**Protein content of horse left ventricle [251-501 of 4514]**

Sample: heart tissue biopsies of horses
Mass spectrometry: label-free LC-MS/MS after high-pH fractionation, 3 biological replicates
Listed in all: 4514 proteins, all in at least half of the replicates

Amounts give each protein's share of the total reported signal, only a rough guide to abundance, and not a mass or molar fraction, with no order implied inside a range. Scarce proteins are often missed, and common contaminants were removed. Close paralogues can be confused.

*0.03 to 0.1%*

| gene | protein id | protein name |
| --- | --- | --- |
| AAMDC | ENSECAP00000008477 | adipogenesis associated, Mth938 domain containing |
| ACAD10 | ENSECAP00000011813 | acyl-CoA dehydrogenase family, member 10 |
| ACO1 | ENSECAP00000013327 | aconitase 1, soluble |
| ACOT13 | ENSECAP00000017684 | acyl-CoA thioesterase 13 |
| ACSF2 | ENSECAP00000017063 | acyl-CoA synthetase family member 2 |
| ACSM5 | ENSECAP00000022102 | acyl-CoA synthetase medium-chain family member 5 |
| ACTN2 | ENSECAP00000008555 | actinin, alpha 2 |
| ADIPOQ | ENSECAP00000002024 | adiponectin, C1Q and collagen domain containing |
| ADK | ENSECAP00000006185 | adenosine kinase |
| ADSSL1 | ENSECAP00000015306 | adenylosuccinate synthase like 1 |
| AK1 | ENSECAP00000006212 | adenylate kinase 1 |
| AKAP12 | ENSECAP00000019559 | A kinase (PRKA) anchor protein 12 |
| ALDH4A1 | ENSECAP00000010053 | aldehyde dehydrogenase 4 family, member A1 |
| ALDOC | ENSECAP00000011062 | aldolase C, fructose-bisphosphate |
| ANXA1 | Q8HZM6 | Annexin A1 |
| ANXA3 | ENSECAP00000016220 | annexin A3 |
| ANXA5 | ENSECAP00000005567 | annexin A5 |
| ANXA7 | ENSECAP00000011553 | annexin A7 |
| AOX1 | ENSECAP00000017729 | Uncharacterized protein |
| APOA2 | ENSECAP00000008027 | apolipoprotein A-II |
| APOO | ENSECAP00000011220 | apolipoprotein O |
| APOOL | ENSECAP00000007273 | apolipoprotein O-like |
| ARHGDIA | ENSECAP00000018049 | Rho GDP dissociation inhibitor (GDI) alpha |
| ATIC | ENSECAP00000012746 | 5-aminoimidazole-4-carboxamide ribonucleotide formyltransferase/IMP cyclohydrolase |
| ATP1A2 | ENSECAP00000022652 | ATPase, Na+/K+ transporting, alpha 2 polypeptide |
| ATP1B1 | ENSECAP00000015566 | ATPase, Na+/K+ transporting, beta 1 polypeptide |
| ATP5D | ENSECAP00000009933 | ATP synthase, H+ transporting, mitochondrial F1 complex, delta subunit |
| ATPIF1 | ENSECAP00000009617 | ATPase inhibitory factor 1 |
| BPHL | ENSECAP00000010853 | biphenyl hydrolase-like (serine hydrolase) |
| C1orf170 | ENSECAP00000020382 | PPARGC1 and ESRR induced regulator, muscle 1 |
| C3 | ENSECAP00000005652 | Uncharacterized protein |
| CA1 | ENSECAP00000007854 | carbonic anhydrase I |
| CA2 | ENSECAP00000014302 | carbonic anhydrase II |
| CALR | ENSECAP00000006489 | calreticulin |
| CAST | ENSECAP00000012438 | calpastatin |
| CCT2 | ENSECAP00000018207 | chaperonin containing TCP1, subunit 2 (beta) |
| CCT3 | ENSECAP00000018356 | chaperonin containing TCP1, subunit 3 (gamma) |
| CCT4 | ENSECAP00000014893 | chaperonin containing TCP1, subunit 4 (delta) |
| CCT5 | ENSECAP00000016965 | T-complex protein 1 subunit epsilon-like protein |
| CCT6A | ENSECAP00000017560 | chaperonin containing TCP1, subunit 6A (zeta 1) |
| CCT7 | ENSECAP00000014697 | chaperonin containing TCP1, subunit 7 (eta) |
| CCT8 | ENSECAP00000009680 | chaperonin containing TCP1, subunit 8 (theta) |
| CDH2 | ENSECAP00000008422 | Uncharacterized protein |
| CFL1 | ENSECAP00000017389 | cofilin 1 (non-muscle) |
| CFL2 | ENSECAP00000000393 | cofilin 2 (muscle) |
| CLIC4 | ENSECAP00000013987 | chloride intracellular channel 4 |
| CLIP1 | ENSECAP00000008133 | CAP-GLY domain containing linker protein 1 |
| CLTC | ENSECAP00000017306 | Uncharacterized protein |
| CLYBL | ENSECAP00000013732 | citrate lyase beta like |
| CMYA5 | ENSECAP00000008435 | cardiomyopathy associated 5 |
| CNDP2 | ENSECAP00000016602 | CNDP dipeptidase 2 (metallopeptidase M20 family) |
| COL6A1 | ENSECAP00000020429 | collagen, type VI, alpha 1 |
| COL6A2 | ENSECAP00000017260 | collagen, type VI, alpha 2 |
| COQ5 | ENSECAP00000004398 | coenzyme Q5 homolog, methyltransferase (S. cerevisiae) |
| COQ6 | ENSECAP00000020826 | coenzyme Q6 monooxygenase |
| COQ8A | ENSECAP00000017787 | aarF domain containing kinase 3 |
| COX6A2 | ENSECAP00000009409 | cytochrome c oxidase subunit VIa polypeptide 2 |
| COX6B1 | ENSECAP00000010056 | cytochrome c oxidase subunit VIb polypeptide 1 (ubiquitous) |
| CP | ENSECAP00000010483 | Uncharacterized protein |
| CPT1B | ENSECAP00000010542 | carnitine palmitoyltransferase 1B (muscle) |
| CTNNB1 | ENSECAP00000005466 | Equus caballus catenin (cadherin-associated protein), beta 1, 88kDa (CTNNB1), mRNA. |
| CYB5R3 | ENSECAP00000006705 | cytochrome b5 reductase 3 |
| DAG1 | ENSECAP00000007588 | dystroglycan 1 (dystrophin-associated glycoprotein 1) |
| DBI | ENSECAP00000016516 | diazepam binding inhibitor (GABA receptor modulator, acyl-CoA binding protein) |
| DBT | ENSECAP00000019045 | dihydrolipoamide branched chain transacylase E2 |
| DCN | O46542 | Decorin |
| DDAH1 | ENSECAP00000022557 | dimethylarginine dimethylaminohydrolase 1 |
| DHCR7 | ENSECAP00000020771 | 7-dehydrocholesterol reductase |
| DHRS11 | ENSECAP00000022665 | dehydrogenase/reductase (SDR family) member 11 |
| DIABLO | ENSECAP00000017797 | diablo, IAP-binding mitochondrial protein |
| DNM1L | ENSECAP00000019701 | dynamin 1-like |
| DNPEP | ENSECAP00000019350 | aspartyl aminopeptidase |
| DPYSL2 | ENSECAP00000007999 | dihydropyrimidinase-like 2 |
| DPYSL3 | ENSECAP00000018295 | dihydropyrimidinase-like 3 |
| DSP | ENSECAP00000023013 | desmoplakin |
| DYSF | ENSECAP00000006578 | dysferlin |
| ECHDC2 | ENSECAP00000011206 | enoyl CoA hydratase domain containing 2 |
| ECI1 | ENSECAP00000021144 | enoyl-CoA delta isomerase 1 |
| EEF1A1 | ENSECAP00000018148 | Equus caballus eukaryotic translation elongation factor 1 alpha 1 (EEF1A1), mRNA. |
| EEF1D | ENSECAP00000006156 | eukaryotic translation elongation factor 1 delta (guanine nucleotide exchange protein) |
| EEF1G | ENSECAP00000012558 | Equus caballus eukaryotic translation elongation factor 1 gamma (EEF1G), mRNA. |
| EHD1 | ENSECAP00000009720 | EH-domain containing 1 |
| EHD4 | ENSECAP00000015087 | EH-domain containing 4 |
| EIF5A | ENSECAP00000008444 | Uncharacterized protein |
| ENSECAG00000004973 | ENSECAP00000003384 | Uncharacterized protein |
| ENSECAG00000006756 | ENSECAP00000005330 | myosin, heavy chain 14, non-muscle |
| ENSECAG00000009474 | ENSECAP00000007368 | Uncharacterized protein |
| ENSECAG00000009756 | ENSECAP00000007897 | Uncharacterized protein |
| ENSECAG00000012586 | ENSECAP00000010451 | Uncharacterized protein |
| ENSECAG00000013915 | ENSECAP00000011789 | Uncharacterized protein |
| ENSECAG00000014197 | ENSECAP00000011839 | Uncharacterized protein |
| ENSECAG00000014339 | ENSECAP00000012141 | S-methyl-5-thioadenosine phosphorylase |
| ENSECAG00000015109 | ENSECAP00000012711 | Uncharacterized protein |
| ENSECAG00000016673 | ENSECAP00000014221 | Uncharacterized protein |
| ENSECAG00000017514 | ENSECAP00000015275 | 60S ribosomal protein L6 |
| ENSECAG00000021086 | ENSECAP00000018564 | D-dopachrome tautomerase |
| ENSECAG00000024946 | ENSECAP00000022509 | Uncharacterized protein |
| ENSECAG00000025162 | ENSECAP00000022733 | Uncharacterized protein |
| ESD | ENSECAP00000021802 | esterase D |
| FABP4 | ENSECAP00000021250 | fatty acid binding protein 4, adipocyte |
| FABP5 | ENSECAP00000006891 | fatty acid binding protein 5 (psoriasis-associated) |
| FAM162A | ENSECAP00000017885 | family with sequence similarity 162, member A |
| FBN1 | ENSECAP00000017556 | fibrillin 1 |
| FERMT2 | ENSECAP00000018230 | fermitin family member 2 |
| FETUB | ENSECAP00000003687 | fetuin B |
| FGB | ENSECAP00000008406 | fibrinogen beta chain |
| FGG | ENSECAP00000006553 | fibrinogen gamma chain |
| FHL1 | ENSECAP00000022599 | four and a half LIM domains 1 |
| FHL2 | ENSECAP00000019627 | four and a half LIM domains 2 |
| GART | ENSECAP00000018111 | phosphoribosylglycinamide formyltransferase, phosphoribosylglycinamide synthetase, phosphoribosylaminoimidazole synthetase |
| GBE1 | ENSECAP00000012223 | Equus caballus glucan (1,4-alpha-), branching enzyme 1 (GBE1), mRNA. |
| GDI2 | ENSECAP00000007179 | GDP dissociation inhibitor 2 |
| GLO1 | ENSECAP00000017243 | glyoxalase I |
| GLOD4 | ENSECAP00000021943 | Glyoxalase domain-containing protein 4-like protein |
| GPD1L | ENSECAP00000016068 | glycerol-3-phosphate dehydrogenase 1-like |
| GPD2 | ENSECAP00000016240 | glycerol-3-phosphate dehydrogenase 2 (mitochondrial) |
| GSTA1 | ENSECAP00000014120 | Uncharacterized protein |
| GSTA4 | ENSECAP00000016599 | glutathione S-transferase alpha 4 |
| GYG1 | ENSECAP00000020709 | glycogenin 1 |
| GYS1 | ENSECAP00000019426 | Equus caballus glycogen synthase 1 (muscle) (GYS1), mRNA. |
| HDHD2 | ENSECAP00000010465 | haloacid dehalogenase-like hydrolase domain containing 2 |
| HDHD5 | ENSECAP00000009462 | cat eye syndrome chromosome region, candidate 5 |
| HINT2 | ENSECAP00000000035 | histidine triad nucleotide binding protein 2 |
| HIST1H1C | ENSECAP00000022533 | histone cluster 1, H1c |
| HMGB1 | ENSECAP00000006518 | Equus caballus high mobility group box 1 (HMGB1), mRNA. |
| HNRNPA2B1 | ENSECAP00000001477 | heterogeneous nuclear ribonucleoprotein A2/B1 |
| HNRNPK | ENSECAP00000022686 | heterogeneous nuclear ribonucleoprotein K |
| HOGA1 | ENSECAP00000006819 | 4-hydroxy-2-oxoglutarate aldolase 1 |
| HRC | ENSECAP00000017501 | histidine rich calcium binding protein |
| HRG | ENSECAP00000011089 | histidine-rich glycoprotein |
| HSD17B4 | ENSECAP00000016225 | Equus caballus hydroxysteroid (17-beta) dehydrogenase 4 (HSD17B4), mRNA. |
| HSP90AB1 | ENSECAP00000006887 | Equus caballus heat shock protein 90kDa alpha (cytosolic), class B member 1 (HSP90AB1), mRNA. |
| HSPA4 | ENSECAP00000019150 | heat shock 70kDa protein 4 |
| HSPB6 | ENSECAP00000011478 | heat shock protein, alpha-crystallin-related, B6 |
| HSPB7 | ENSECAP00000022040 | heat shock 27kDa protein family, member 7 (cardiovascular) |
| IARS2 | ENSECAP00000020274 | isoleucyl-tRNA synthetase 2, mitochondrial |
| IGHM | ENSECAP00000000334 | immunoglobulin heavy constant mu |
| IGKC | ENSECAP00000001296 | Uncharacterized protein |
| ILK | ENSECAP00000005609 | integrin-linked kinase |
| IQGAP1 | ENSECAP00000021701 | IQ motif containing GTPase activating protein 1 |
| ISOC2 | ENSECAP00000013611 | isochorismatase domain containing 2 |
| ITGA7 | ENSECAP00000009772 | integrin, alpha 7 |
| ITGB1 | ENSECAP00000020201 | integrin, beta 1 (fibronectin receptor, beta polypeptide, antigen CD29 includes MDF2, MSK12) |
| ITIH1 | ENSECAP00000022393 | inter-alpha-trypsin inhibitor heavy chain 1 |
| IVD | ENSECAP00000006186 | isovaleryl-CoA dehydrogenase |
| KTN1 | ENSECAP00000014223 | kinectin 1 (kinesin receptor) |
| LAMB1 | ENSECAP00000007267 | laminin, beta 1 |
| LAMB2 | ENSECAP00000019891 | laminin, beta 2 (laminin S) |
| LCLAT1 | ENSECAP00000021952 | lysocardiolipin acyltransferase 1 |
| LETM1 | ENSECAP00000016246 | leucine zipper-EF-hand containing transmembrane protein 1 |
| LGALS1 | ENSECAP00000005080 | lectin, galactoside-binding, soluble, 1 |
| LMNA | ENSECAP00000009322 | lamin A/C |
| LONP1 | ENSECAP00000012715 | lon peptidase 1, mitochondrial |
| LPP | ENSECAP00000012368 | LIM domain containing preferred translocation partner in lipoma |
| LRPPRC | ENSECAP00000021242 | leucine-rich pentatricopeptide repeat containing |
| LUM | ENSECAP00000015833 | Equus caballus lumican (LUM), mRNA. |
| MAOB | ENSECAP00000001087 | Equus caballus monoamine oxidase B (MAOB), mRNA. |
| ME3 | ENSECAP00000006539 | malic enzyme 3, NADP(+)-dependent, mitochondrial |
| MIF | ENSECAP00000010567 | macrophage migration inhibitory factor (glycosylation-inhibiting factor) |
| MLIP | ENSECAP00000014017 | muscular LMNA-interacting protein |
| MPST | ENSECAP00000006750 | mercaptopyruvate sulfurtransferase |
| MRPS36 | ENSECAP00000023002 | mitochondrial ribosomal protein S36 |
| MTHFD1 | ENSECAP00000014168 | methylenetetrahydrofolate dehydrogenase (NADP+ dependent) 1, methenyltetrahydrofolate cyclohydrolase, formyltetrahydrofolate synthetase |
| MYH3 | ENSECAP00000022720 | myosin, heavy chain 3, skeletal muscle, embryonic |
| MYL7 | ENSECAP00000016506 | myosin, light chain 7, regulatory |
| MYOM1 | ENSECAP00000012012 | myomesin 1 |
| NAXE | ENSECAP00000011785 | apolipoprotein A-I binding protein |
| NCEH1 | ENSECAP00000008069 | neutral cholesterol ester hydrolase 1 |
| NDRG2 | ENSECAP00000020900 | NDRG family member 2 |
| NDUFA13 | ENSECAP00000015459 | Uncharacterized protein |
| NDUFA3 | ENSECAP00000013512 | NADH dehydrogenase (ubiquinone) 1 alpha subcomplex, 3, 9kDa |
| NDUFA4 | ENSECAP00000023050 | NDUFA4, mitochondrial complex associated |
| NDUFB3 | ENSECAP00000018120 | NADH dehydrogenase (ubiquinone) 1 beta subcomplex, 3, 12kDa |
| NDUFB5 | ENSECAP00000000436 | NADH dehydrogenase (ubiquinone) 1 beta subcomplex, 5, 16kDa |
| NDUFB7 | ENSECAP00000015242 | NADH dehydrogenase (ubiquinone) 1 beta subcomplex, 7, 18kDa |
| NDUFS5 | ENSECAP00000009514 | NADH dehydrogenase (ubiquinone) Fe-S protein 5, 15kDa (NADH-coenzyme Q reductase) |
| NDUFS6 | ENSECAP00000019093 | NADH dehydrogenase (ubiquinone) Fe-S protein 6, 13kDa (NADH-coenzyme Q reductase) |
| NDUFS7 | ENSECAP00000000315 | NADH dehydrogenase (ubiquinone) Fe-S protein 7, 20kDa (NADH-coenzyme Q reductase) |
| NES | ENSECAP00000014567 | nestin |
| NID1 | ENSECAP00000014454 | nidogen 1 |
| NIPSNAP3B | ENSECAP00000006145 | nipsnap homolog 3B (C. elegans) |
| NSFL1C | ENSECAP00000005062 | NSFL1 (p97) cofactor (p47) |
| NT5C1A | ENSECAP00000017248 | 5-nucleotidase, cytosolic IA |
| OBSCN | ENSECAP00000014761 | obscurin, cytoskeletal calmodulin and titin-interacting RhoGEF |
| OCIAD1 | ENSECAP00000022547 | OCIA domain containing 1 |
| OCIAD2 | ENSECAP00000022528 | OCIA domain containing 2 |
| OGDHL | ENSECAP00000004752 | oxoglutarate dehydrogenase-like |
| OLA1 | ENSECAP00000014144 | Obg-like ATPase 1 |
| P4HB | ENSECAP00000007958 | prolyl 4-hydroxylase, beta polypeptide |
| PABPC4 | ENSECAP00000007727 | poly(A) binding protein, cytoplasmic 4 (inducible form) |
| PACSIN3 | ENSECAP00000022689 | protein kinase C and casein kinase substrate in neurons 3 |
| PCCA | ENSECAP00000016549 | propionyl CoA carboxylase, alpha polypeptide |
| PCCB | ENSECAP00000016625 | propionyl CoA carboxylase, beta polypeptide |
| PCMT1 | ENSECAP00000004162 | protein-L-isoaspartate (D-aspartate) O-methyltransferase |
| PDCD6IP | ENSECAP00000004602 | programmed cell death 6 interacting protein |
| PFKFB2 | ENSECAP00000008177 | 6-phosphofructo-2-kinase/fructose-2,6-biphosphatase 2 |
| PGFS | ENSECAP00000016342 | Equus caballus prostaglandin F synthase (PGFS), mRNA. |
| PLEC | ENSECAP00000014756 | plectin |
| PLS3 | ENSECAP00000011250 | plastin 3 |
| PPA2 | ENSECAP00000009151 | pyrophosphatase (inorganic) 2 |
| PPIF | ENSECAP00000007049 | peptidylprolyl isomerase F |
| PPP1R3A | ENSECAP00000020663 | protein phosphatase 1, regulatory subunit 3A |
| PPP2R1A | ENSECAP00000016190 | protein phosphatase 2, regulatory subunit A, alpha |
| PRKACB | ENSECAP00000020287 | protein kinase, cAMP-dependent, catalytic, beta |
| PRKAR1A | ENSECAP00000000501 | Uncharacterized protein |
| PSMA1 | ENSECAP00000021647 | Proteasome subunit alpha type |
| PSMC3 | ENSECAP00000022376 | proteasome (prosome, macropain) 26S subunit, ATPase, 3 |
| PTGES2 | ENSECAP00000014368 | prostaglandin E synthase 2 |
| PTGR2 | ENSECAP00000010981 | Uncharacterized protein |
| RPL15 | ENSECAP00000008024 | ribosomal protein L15 |
| RPL4 | ENSECAP00000020849 | ribosomal protein L4 |
| RPL7 | ENSECAP00000003176 | Uncharacterized protein |
| RPS16 | ENSECAP00000003502 | ribosomal protein S16 |
| RPS27A | ENSECAP00000016396 | ribosomal protein S27a |
| RPS3A | ENSECAP00000007656 | ribosomal protein S3A |
| RPS4X | ENSECAP00000008853 | Equus caballus ribosomal protein S4 (RPS4), mRNA. |
| RPS9 | ENSECAP00000017862 | ribosomal protein S9 |
| RPSA | ENSECAP00000011005 | 40S ribosomal protein SA-like protein |
| RSU1 | ENSECAP00000014923 | Uncharacterized protein |
| S100A1 | ENSECAP00000020449 | S100 calcium binding protein A1 |
| SAMM50 | ENSECAP00000013685 | SAMM50 sorting and assembly machinery component |
| SERPINC1 | ENSECAP00000012335 | serpin peptidase inhibitor, clade C (antithrombin), member 1 |
| SGCD | ENSECAP00000013818 | sarcoglycan, delta (35kDa dystrophin-associated glycoprotein) |
| SH3RF2 | ENSECAP00000021979 | SH3 domain containing ring finger 2 |
| SLC4A1 | ENSECAP00000001508 | Equus caballus solute carrier family 4, anion exchanger, member 1 (erythrocyte membrane protein band 3, Diego blood group) (SLC4A1), mRNA. |
| SPI2 | ENSECAP00000009723 | Equus caballus alpha-1-antitrypsin (SPI2), mRNA. |
| ST13 | ENSECAP00000013906 | Hsc70-interacting protein-like protein |
| STIP1 | ENSECAP00000005375 | stress-induced phosphoprotein 1 |
| TAGLN | ENSECAP00000009185 | Equus caballus transgelin (TAGLN), mRNA. |
| TCP1 | ENSECAP00000016000 | T-complex protein 1 subunit alpha |
| TJP1 | ENSECAP00000018349 | tight junction protein 1 |
| TLN2 | ENSECAP00000019323 | talin 2 |
| TMSB4X | ENSECAP00000007110 | Equus caballus thymosin beta 4, X-linked (TMSB4X), mRNA. |
| TNS1 | ENSECAP00000013082 | tensin 1 |
| TPT1 | ENSECAP00000015994 | tumor protein, translationally-controlled 1 |
| TUBA1A | ENSECAP00000011664 | tubulin, alpha 1a |
| TUBA8 | ENSECAP00000011670 | tubulin, alpha 8 |
| TUBB4A | ENSECAP00000011439 | tubulin, beta 4A class IVa |
| TXN | ENSECAP00000011207 | Equus caballus thioredoxin (TXN), mRNA. |
| TXNDC17 | ENSECAP00000022569 | thioredoxin domain containing 17 |
| TXNRD1 | ENSECAP00000014340 | Equus caballus thioredoxin reductase 1 (TXNRD1), mRNA. |
| UBE2N | ENSECAP00000007810 | ubiquitin-conjugating enzyme E2N |
| UCHL3 | ENSECAP00000021698 | ubiquitin carboxyl-terminal esterase L3 (ubiquitin thiolesterase) |
| UNC45B | ENSECAP00000002969 | unc-45 homolog B (C. elegans) |
| UQCRH | ENSECAP00000016610 | Cytochrome b-c1 complex subunit 6 |
| VAPA | ENSECAP00000006855 | VAMP (vesicle-associated membrane protein)-associated protein A, 33kDa |
| VAPB | ENSECAP00000011107 | VAMP (vesicle-associated membrane protein)-associated protein B and C |
| VIM | ENSECAP00000004638 | Equus caballus vimentin (VIM), mRNA. |
| XIRP1 | ENSECAP00000003188 | Equus caballus xin actin-binding repeat containing 1 (XIRP1), mRNA. |
| YWHAB | ENSECAP00000017973 | tyrosine 3-monooxygenase/tryptophan 5-monooxygenase activation protein, beta |
| YWHAG | ENSECAP00000004525 | tyrosine 3-monooxygenase/tryptophan 5-monooxygenase activation protein, gamma |